PC 40:1

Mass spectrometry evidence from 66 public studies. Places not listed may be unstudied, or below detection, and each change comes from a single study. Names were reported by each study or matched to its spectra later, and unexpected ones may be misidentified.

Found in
* liver (Mus musculus); 7 studies
* blood serum (Homo sapiens); 5 studies
* blood plasma (Homo sapiens); 4 studies
* kidney (Mus musculus); 3 studies
* skeletal muscle (Mus musculus); 3 studies
* blood serum (Mus musculus); 3 studies
* sciatic nerve (Mus musculus); 3 studies
* blood plasma (Mus musculus); 3 studies
* blood plasma (Rattus norvegicus); 3 studies
* brain (Mus musculus); 2 studies
* cerebral cortex (Mus musculus); 2 studies
* lung airways (Mus musculus); 2 studies
* lung (Mus musculus); 2 studies
* blood serum (Rattus norvegicus); 2 studies
* eggs (Aedes albopictus); 1 study
* blood serum (Bos taurus); 1 study
* skeletal muscle (Danio rerio); 1 study
* HEK293 cells (Homo sapiens); 1 study
* MDA-MB-468 cells (Homo sapiens); 1 study
* urine (Homo sapiens); 1 study
* Huh7 cells (Homo sapiens); 1 study
* Huh-7 Lok cells (Homo sapiens); 1 study
* BT-549 cells (Homo sapiens); 1 study
* esophagus (Homo sapiens); 1 study
* 22Rv1 cells (Homo sapiens); 1 study
* induced pluripotent stem cells (Homo sapiens); 1 study
* pluripotent stem cells (Homo sapiens); 1 study
* definitive endoderm (Homo sapiens); 1 study
* anterior foregut endoderm (Homo sapiens); 1 study
* lung progenitor cells (Homo sapiens); 1 study
* hepatocytes (Homo sapiens); 1 study
* brain organoids (Homo sapiens); 1 study
* HEK293T cells (Homo sapiens); 1 study
* superior frontal grey matter (Homo sapiens); 1 study
* superior frontal white matter (Homo sapiens); 1 study
* superior parietal grey matter (Homo sapiens); 1 study
* superior parietal white matter (Homo sapiens); 1 study
* A375 cells (Homo sapiens); 1 study
* HCT116 spheroids (Homo sapiens); 1 study
* HT-29 spheroids (Homo sapiens); 1 study
* U2OS cells (Homo sapiens); 1 study
* MIA PaCa-2 cells (Homo sapiens); 1 study
* frontal cortex (Homo sapiens); 1 study
* blood (Homo sapiens); 1 study
* foreskin fibroblasts (Homo sapiens with human cytomegalovirus); 1 study
* foreskin fibroblasts (Homo sapiens); 1 study
* foreskin fibroblasts (Homo sapiens with Human betaherpesvirus 5); 1 study
* RCC4 cells (Homo sapiens); 1 study
* C2C12 cells (Mus musculus); 1 study
* ear skin (Mus musculus); 1 study
* eye (Mus musculus); 1 study
* small intestine (Mus musculus); 1 study
* testis (Mus musculus); 1 study
* retina (Mus musculus); 1 study
* dorsal root ganglion (Mus musculus); 1 study
* epididymal adipose tissue (Mus musculus); 1 study
* cecum (Mus musculus); 1 study
* cecum (Mus musculus with Bacteroides thetaiotaomicron); 1 study
* RAW264.7 cells (Mus musculus); 1 study
* lung (Mus musculus with Mycobacterium tuberculosis); 1 study
* heart (Mus musculus); 1 study
* CD8+ T cells (Mus musculus); 1 study
* feces (Mus musculus); 1 study
* blood serum (Oncorhynchus mykiss); 1 study
* supraspinatus muscle (Rattus norvegicus); 1 study
* distal colon (Rattus norvegicus); 1 study
* colon (Rattus norvegicus); 1 study
* intestinal neoplasm (Rattus norvegicus); 1 study
* hippocampus (Rattus norvegicus); 1 study
* gastrocnemius muscle (Rattus norvegicus); 1 study
* heart (Rattus norvegicus); 1 study
* kidney (Rattus norvegicus); 1 study
* lung (Rattus norvegicus); 1 study
* liver (Rattus norvegicus); 1 study

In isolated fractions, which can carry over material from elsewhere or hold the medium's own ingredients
* culture medium (Cricetulus griseus); 1 study
* endometrial mesenchymal stem cells, culture medium (Homo sapiens); 1 study
* RAW264.7 cells, dense microsomes (Mus musculus); 1 study
* RAW264.7 cells, mitochondria (Mus musculus); 1 study
* RAW264.7 cells, nucleus (Mus musculus); 1 study
* RAW264.7 cells, plasma membrane (Mus musculus); 1 study
* skeletal muscle, mitochondria (Mus musculus); 1 study

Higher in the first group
* diet reversal to 10% fat vs continued high-fat diet, both with streptozotocin, at 24 weeks — blood plasma of male C57BL/6 mice — 5.9× (n=9)
* aged (112 weeks) vs young (8 weeks) — liver of male C57BL/6J mice — 1.8× (n=5)

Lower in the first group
* high-fat diet vs chow diet, both with plain water — serum of adult male C57BL/6 mice — 2.2× (n=11)
* aged (112 weeks) vs young (8 weeks) — cerebral cortex of male C57BL/6J mice — 1.5× (n=5)
* esophageal adenocarcinoma vs healthy normal esophagus — esophageal biopsy tissue from patients — 1.8× (n=10)
* cerulenin (IC50, 48 h) vs control — human HCT 116 colorectal cancer spheroids — 1.6× (n=5)
* KLA (24 h) vs vehicle — plasma membrane isolated from RAW 264.7 mouse macrophage cells — quantified only in PM control (n=3)
* dimerizer (24 h) vs untreated — human U2OS osteosarcoma cells expressing Dmr-PERK — 2.3× (n=3)